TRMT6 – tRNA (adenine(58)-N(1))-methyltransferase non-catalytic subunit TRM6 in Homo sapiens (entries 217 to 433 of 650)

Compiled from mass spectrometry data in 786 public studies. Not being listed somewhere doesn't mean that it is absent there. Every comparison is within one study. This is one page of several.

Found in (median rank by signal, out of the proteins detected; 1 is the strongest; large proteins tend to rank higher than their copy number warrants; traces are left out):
- urothelial cells (Homo sapiens with BK polyomavirus)	rank 2500 of 7500 (1 study)
- HGEK-16 gingival keratinocytes (Homo sapiens with Aggregatibacter actinomycetemcomitans)	rank 1700 of 3300 (1 study)
- C1R cells	rank 1400 of 2200 (1 study)
- JSQ-3 cells	rank 1700 of 3300 (1 study)
- breast	rank 2300 of 5900 (1 study)
- iPSC-derived neurons	rank 2600 of 7500 (4 studies, 1200 to 4600)
- Ewing sarcoma xenograft tumors (Homo sapiens with Mus musculus)	rank 2200 of 5600 (1 study)
- SET-2 cells	rank 2300 of 5900 (1 study)
- induced pluripotent stem cells	rank 2600 of 7700 (14 studies, middle half 2300 to 3100)
- A431/CCKBR cells	rank 1800 of 3500 (1 study)
- HEK293T cells	rank 2200 of 5600 (39 studies, middle half 1500 to 2800)
- medulloblastoma	rank 2600 of 7700 (2 studies, 2200 to 3000)
- RD cells	rank 2600 of 7700 (2 studies, 2500 to 2800)
- HL-60 cells	rank 2300 of 5700 (3 studies, 1400 to 2300)
- H4 cells	rank 2100 of 5100 (1 study)
- KG-1a cells	rank 2300 of 6000 (1 study)
- HepAD38 cells	rank 2000 of 4400 (1 study)
- endometrium	rank 1900 of 4000 (1 study)
- 22Rv1 cells	rank 2300 of 6000 (5 studies, 740 to 2900)
- MelJuSo cells	rank 2100 of 5000 (2 studies, 1900 to 2400)
- CD4+ CAR-T cells	rank 2200 of 5100 (1 study)
- BT-474 cells	rank 2300 of 5800 (4 studies, 1800 to 3500)
- ES-2 cells	rank 2100 of 4800 (1 study)
- SU.86.86 cells	rank 2700 of 7900 (1 study)
- HPB-ALL cells	rank 1700 of 3200 (1 study)
- NCI-H1650 cells	rank 1800 of 3300 (1 study)
- leukemic stem/progenitor cells	rank 2700 of 7800 (1 study)
- memory T cells	rank 2300 of 5500 (1 study)
- HGEK-16 gingival keratinocytes (Homo sapiens with Aggregatibacter aphrophilus)	rank 1800 of 3300 (1 study)
- pericytes (Homo sapiens with Human immunodeficiency virus 1 with Severe acute respiratory syndrome coronavirus 2)	rank 2500 of 6500 (1 study)
- MOLT-16 cells	rank 1800 of 3400 (1 study)
- SKOV3-IP1 cells	rank 2500 of 6300 (1 study)
- urothelial cells	rank 2700 of 7500 (1 study)
- PEER cells	rank 1800 of 3400 (1 study)
- MV4-11 cells	rank 2500 of 6300 (6 studies, 1900 to 3800)
- A2780 cells	rank 2700 of 7600 (2 studies, 2500 to 2900)
- H1975 cells	rank 1700 of 3000 (1 study)
- MM6 cells	rank 2400 of 5900 (1 study)
- foreskin fibroblasts	rank 2700 of 7200 (1 study)
- SUP-T1 cells	rank 1700 of 3100 (1 study)
- pericytes (Homo sapiens with Severe acute respiratory syndrome coronavirus 2)	rank 2500 of 6500 (1 study)
- articular chondrocytes	rank 2700 of 7200 (1 study)
- SK-HEP-1 cells	rank 1900 of 3600 (1 study)
- EA.hy926 cells	rank 2800 of 7900 (2 studies, 2500 to 3100)
- fibroblasts (Homo sapiens with Murine respirovirus)	rank 2700 of 7300 (1 study)
- HEK293 cells	rank 2600 of 6800 (37 studies, middle half 2000 to 3400)
- HGEK-16 gingival keratinocytes	rank 1800 of 3100 (1 study)
- NCI-H1975 cells	rank 2400 of 5500 (2 studies, 2000 to 2700)
- fibroblasts	rank 2700 of 7300 (3 studies, 2400 to 3600)
- BxPC-3 cells	rank 1500 of 2400 (1 study)
- intestine	rank 1600 of 2600 (1 study)
- lung microvascular endothelial cells	rank 2200 of 4600 (1 study)
- QBI-293 cells	rank 2700 of 7000 (1 study)
- kidney tubular epithelial cells	rank 3100 of 9200 (1 study)
- RPMI-8226 cells	rank 2500 of 6200 (2 studies, 1800 to 3300)
- HGEK-16 gingival keratinocytes (Homo sapiens with Aggregatibacter aphrophilus with Aggregatibacter actinomycetemcomitans)	rank 1900 of 3300 (1 study)
- HSB-2 cells	rank 1900 of 3300 (1 study)
- SaOS-2 cells	rank 2400 of 5400 (2 studies, 2100 to 2600)
- hTERT RPE-1 cells	rank 2800 of 7800 (2 studies, 2400 to 3200)
- 451Lu cells	rank 2000 of 4000 (1 study)
- Capan-2 cells	rank 2000 of 3700 (2 studies, 1500 to 2400)
- NCI-H929 cells	rank 3000 of 8500 (1 study)
- A549-hACE2 cells (Homo sapiens with Severe acute respiratory syndrome coronavirus 2)	rank 2600 of 6700 (1 study)
- RPE1 cells	rank 1800 of 3000 (1 study)
- neurons	rank 2500 of 5800 (1 study)
- Huh7 cells (Homo sapiens with SARS coronavirus)	rank 2600 of 6500 (1 study)
- HBEC3-KT cells	rank 2200 of 4600 (1 study)
- mobilized peripheral blood CD34+ cells	rank 3000 of 8300 (1 study)
- N/TERT keratinocytes	rank 2300 of 4700 (1 study)
- lung	rank 3300 of 9800 (2 studies, 2400 to 4100)
- HPNE cells	rank 2300 of 4900 (1 study)
- A549-hACE2 cells	rank 2700 of 6700 (1 study)
- double-positive cells	rank 2500 of 5800 (1 study)
- OCI-AML3 cells	rank 2200 of 4300 (3 studies, 1800 to 2500)
- Panc 10.05 cells	rank 2500 of 5500 (1 study)
- MCF-7 cells	rank 2800 of 6900 (15 studies, middle half 2400 to 3300)
- valve interstitial cells	rank 2900 of 7600 (1 study)
- neural progenitor cells	rank 2800 of 7300 (3 studies, 2800 to 2900)
- neural stem cells	rank 3100 of 8400 (2 studies, 2400 to 3700)
- H9 embryonic stem cells	rank 2300 of 4600 (1 study)
- KARPAS-45 cells	rank 1900 of 3400 (1 study)
- U251 cells	rank 2700 of 6600 (2 studies, 2200 to 3300)
- Hs 578T cells	rank 2500 of 5600 (2 studies, 2000 to 3100)
- peripheral blood AML blasts	rank 2500 of 5500 (1 study)
- KBM-7 cells	rank 2900 of 7500 (1 study)
- SEM cells	rank 3000 of 8100 (1 study)
- choroid plexus organoids	rank 2700 of 6300 (1 study)
- B cells	rank 2400 of 4900 (2 studies, 1800 to 3000)
- bone marrow mesenchymal stem cells	rank 2900 of 7100 (1 study)
- MEG-01 cells	rank 2900 of 7300 (2 studies, 2200 to 3700)
- low-grade serous ovarian carcinoma cell lines	rank 2500 of 5500 (1 study)
- NLF cells	rank 2000 of 3600 (1 study)
- Mono-Mac-6 cells	rank 2700 of 6000 (1 study)
- OCI-AML5 cells	rank 2600 of 5900 (1 study)
- prostate tumor orthograft (Homo sapiens with Mus musculus)	rank 1900 of 3000 (1 study)
- astrocytes (Homo sapiens with Human immunodeficiency virus 1 with Severe acute respiratory syndrome coronavirus 2)	rank 2600 of 5600 (1 study)
- renal proximal tubular epithelial cells	rank 3000 of 7500 (1 study)
- Expi293F cells	rank 2000 of 3400 (1 study)
- DU145 cells	rank 2700 of 6200 (2 studies, 2400 to 3100)
- SKM-1 cells	rank 2700 of 6000 (1 study)
- GAMG cells	rank 2900 of 7000 (2 studies, 2700 to 3100)
- SNU-387 cells	rank 2800 of 6300 (2 studies, 2400 to 3100)
- KYSE-270 cells	rank 3200 of 8300 (1 study)
- renal proximal tubular epithelial cells (Homo sapiens with BK polyomavirus)	rank 3000 of 7500 (1 study)
- ALL-SIL cells	rank 2000 of 3300 (1 study)
- bone marrow stromal stem cells	rank 2100 of 3700 (1 study)
- AGS cells	rank 2500 of 5300 (3 studies, 2500 to 2700)
- LOUCY cells	rank 2100 of 3600 (1 study)
- neuroblastoma cells	rank 2200 of 3800 (1 study)
- AC16 cells	rank 2800 of 6500 (2 studies, 2700 to 3000)
- Caki-1 cells	rank 2000 of 3400 (1 study)
- SW48 cells	rank 2100 of 3400 (1 study)
- SK-N-SH cells (Homo sapiens with West Nile virus)	rank 2000 of 3200 (1 study)
- tumor	rank 2800 of 6200 (1 study)
- keratinocytes	rank 2300 of 4300 (3 studies, 2100 to 3200)
- OV81.2 cells	rank 3000 of 7200 (1 study)
- SK-MEL-2 cells	rank 2900 of 6600 (1 study)
- SK-N-SH cells (Homo sapiens with Japanese encephalitis virus)	rank 2000 of 3200 (1 study)
- OMM2.5 cells	rank 2100 of 3400 (1 study)
- HD-MB03 cells	rank 2400 of 4300 (2 studies, 1600 to 3100)
- iPS cells	rank 3100 of 7100 (2 studies, 2800 to 3400)
- HEK293A cells	rank 2400 of 4400 (1 study)
- iPSC-derived endothelial cells	rank 3000 of 6700 (1 study)
- K562 cells	rank 2900 of 6500 (18 studies, middle half 2600 to 3300)
- peripheral blood mononuclear cells	rank 2800 of 5900 (3 studies, 1500 to 4200)
- melanoma	rank 3100 of 7400 (2 studies, 2500 to 3700)
- embryonic stem cells	rank 3100 of 7200 (5 studies, 2600 to 4500)
- astrocytes	rank 2300 of 4000 (2 studies, 1700 to 2900)
- BT-20 cells	rank 2800 of 6000 (2 studies, 2700 to 3000)
- colorectal cancer organoids	rank 2900 of 6300 (2 studies, 2800 to 3000)
- HCT116 cells	rank 2900 of 6100 (22 studies, middle half 2500 to 3200)
- CD4+CCR6+ T cells	rank 2600 of 5000 (1 study)
- T cells	rank 2400 of 4400 (3 studies, 1300 to 3400)
- D283 Med cells	rank 3600 of 9600 (1 study)
- MDA-MB-415 cells	rank 2300 of 4000 (1 study)
- astrocytes (Homo sapiens with Severe acute respiratory syndrome coronavirus 2)	rank 2800 of 5600 (1 study)
- THP-1 cells	rank 2900 of 6100 (9 studies, middle half 2500 to 3400)
- induced regulatory T cells	rank 2200 of 3500 (1 study)
- HCC1937 cells	rank 2400 of 4100 (1 study)
- pancreatic cancer cell lines	rank 2200 of 3500 (1 study)
- chronic lymphocytic leukemia cells	rank 2200 of 3400 (2 studies, 2100 to 2300)
- CuFi-5 cells	rank 2300 of 3700 (1 study)
- QH cells	rank 2200 of 3500 (1 study)
- H460 cells	rank 2600 of 4800 (2 studies, 1200 to 4000)
- CD4+ T cells	rank 3300 of 7700 (3 studies, 1800 to 3900)
- C3A cells	rank 2200 of 3400 (1 study)
- SK-N-SH cells	rank 2200 of 3300 (1 study)
- BT40 cells	rank 2600 of 4600 (1 study)
- MM.1S cells	rank 2900 of 5600 (8 studies, middle half 2500 to 3000)
- HFFF-TERT fibroblasts (Homo sapiens with Vaccinia virus)	rank 3200 of 6900 (2 studies, 2900 to 3400)
- peripheral blood leukocytes	rank 2400 of 4100 (1 study)
- NIH:OVCAR-3 cells	rank 2700 of 4900 (1 study)
- LX-2 cells	rank 3300 of 7300 (2 studies, 3100 to 3500)
- naive T cells	rank 2800 of 5400 (1 study)
- OVCAR-3 cells	rank 3600 of 8700 (2 studies, 3300 to 3800)
- MCF7 and T47D cells	rank 3300 of 7400 (1 study)
- TEX cells	rank 3200 of 6800 (1 study)
- HFFF-TERT fibroblasts	rank 3200 of 6900 (2 studies, 2900 to 3400)
- TT cells	rank 3500 of 8100 (1 study)
- iPSC-derived neural cells	rank 3500 of 8300 (1 study)
- activated CD4+ T cells	rank 2300 of 3400 (1 study)
- UPMM3 cells	rank 2200 of 3200 (1 study)
- ARPE-19 cells	rank 3500 of 8300 (1 study)
- Kasumi-1 cells	rank 2600 of 4500 (3 studies, 2400 to 3000)
- glioblastoma cells	rank 3200 of 6800 (4 studies, 1900 to 5900)
- SK-OV-3 cells	rank 2700 of 4800 (1 study)
- ML-2 cells	rank 3000 of 5800 (1 study)
- ACHN cells	rank 2300 of 3400 (1 study)
- pleura	rank 2900 of 5500 (1 study)
- Huh7 xenograft tumor (Homo sapiens with Mus musculus)	rank 2600 of 4400 (1 study)
- DKFZ-BT40 cells	rank 3000 of 5600 (1 study)
- LNCaP cells	rank 3200 of 6400 (4 studies, 2800 to 3500)
- diffuse intrinsic pontine glioma cells	rank 2300 of 3300 (1 study)
- lung tumor	rank 3300 of 6800 (2 studies, 2200 to 4400)
- KCNR cells	rank 3800 of 8700 (1 study)
- LS174T cells	rank 2800 of 4700 (2 studies, 1700 to 3900)
- OVSAHO cells	rank 2900 of 5000 (1 study)
- patient-derived glioblastoma cells	rank 2600 of 4100 (1 study)
- Mast97 cells	rank 3800 of 8700 (1 study)
- granulosa cells	rank 2800 of 4600 (1 study)
- patient-derived tumoroids	rank 3300 of 6600 (1 study)
- NT2-D1 cells	rank 2800 of 4800 (1 study)
- Flp-In T-REx 293 cells	rank 3700 of 8300 (1 study)
- DKFZ-BT66 cells	rank 3100 of 5700 (1 study)
- breast tumor	rank 3100 of 5800 (2 studies, 3000 to 3300)
- iPSC-derived neuronal cells	rank 3600 of 7600 (1 study)
- RH36 cells	rank 2700 of 4300 (1 study)
- MAST109 cells	rank 3800 of 8700 (1 study)
- U-87 MG cells	rank 3700 of 7900 (2 studies, 3400 to 4000)
- telencephalic organoids	rank 3200 of 5900 (1 study)
- brain	rank 3300 of 6300 (1 study)
- colorectal tumor	rank 4200 of 10000 (1 study)
- rectal cancer	rank 2600 of 4000 (1 study)
- placenta barrier model	rank 3500 of 7000 (1 study)
- pancreatic islets	rank 3200 of 5800 (2 studies, 2900 to 3500)
- ovarian tumor	rank 3600 of 7300 (3 studies, 2400 to 5200)
- colon cancer cells	rank 3300 of 6100 (1 study)
- RCC4 cells	rank 3400 of 6300 (1 study)
- induced neurons	rank 3700 of 7600 (3 studies, 3500 to 3700)
- iPSC-derived myoblasts	rank 3200 of 5700 (1 study)
- LM2 cells	rank 3700 of 7400 (1 study)
- skin organoid epidermis	rank 3600 of 7100 (1 study)
- cancer-associated fibroblasts	rank 3400 of 6400 (1 study)
- skin fibroblasts	rank 2700 of 4100 (1 study)
- head and neck squamous cell carcinoma tumor	rank 4100 of 9200 (1 study)
- HFFF2 cells	rank 3500 of 6700 (1 study)
- colon organoids	rank 3700 of 7500 (1 study)
- iPSC-derived cardioids	rank 2900 of 4600 (1 study)
- SK-N-SH cells (Homo sapiens with Severe acute respiratory syndrome coronavirus 2)	rank 3000 of 4600 (1 study)
- mammary xenograft tumor (Homo sapiens with Mus musculus)	rank 3900 of 8100 (1 study)
- iPSC-derived dopaminergic neurons	rank 4100 of 8800 (1 study)
- BeWo b30 cells	rank 2800 of 4000 (1 study)
- CD34+ bone marrow cells	rank 2800 of 4100 (1 study)
- KMS-34 cells	rank 3000 of 4700 (1 study)
- intermediate monocytes	rank 2800 of 4100 (1 study)
- osteoblasts	rank 3700 of 7100 (1 study)
- 1BR3-hTERT cells	rank 3800 of 7400 (1 study)